# TIF1 ATP-dependent RNA helicase eIF4A, Candida albicans

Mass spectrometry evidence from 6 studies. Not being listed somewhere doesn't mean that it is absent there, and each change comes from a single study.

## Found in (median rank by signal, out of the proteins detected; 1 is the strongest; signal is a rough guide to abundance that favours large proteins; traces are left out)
- cultured cells — no. 96 of 3600 (3 studies, 22 to 110)
- bone marrow-derived macrophages (Mus musculus with Candida albicans) — no. 180 of 9300 (1 study)

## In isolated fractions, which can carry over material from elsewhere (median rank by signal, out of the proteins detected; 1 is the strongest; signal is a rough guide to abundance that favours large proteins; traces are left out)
- cultured cells, mitochondria — no. 32 of 2000 (1 study)
- biofilm, extracellular vesicles — no. 34 of 400 (1 study)